## glu (Structural maintenance of chromosomes protein), Drosophila melanogaster

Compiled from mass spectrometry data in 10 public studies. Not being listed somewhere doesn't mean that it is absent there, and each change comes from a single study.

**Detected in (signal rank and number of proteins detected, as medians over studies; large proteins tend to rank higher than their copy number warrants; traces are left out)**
- S2R+ cells	no. 970 of 4200 (1 study)
- embryo	no. 850 of 1600 (1 study)
- S2 cells	no. 830 of 1400 (1 study)
- S2 cells (Drosophila melanogaster with Cricket paralysis virus)	no. 830 of 1400 (1 study)
- testis	no. 3100 of 5700 (1 study)
- prepupa	no. 4400 of 6900 (1 study)

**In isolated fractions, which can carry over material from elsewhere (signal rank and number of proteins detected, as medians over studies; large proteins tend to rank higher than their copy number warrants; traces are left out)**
- embryo, nuclear matrix	no. 360 of 1300 (1 study)
- S2 cells, lipid droplets	no. 860 of 4100 (1 study)
- Kc167 cells, nucleus	no. 920 of 3600 (1 study)
- L2-4 cells, chromatin	no. 930 of 3400 (1 study)
- embryo, nucleus	no. 1100 of 3600 (1 study)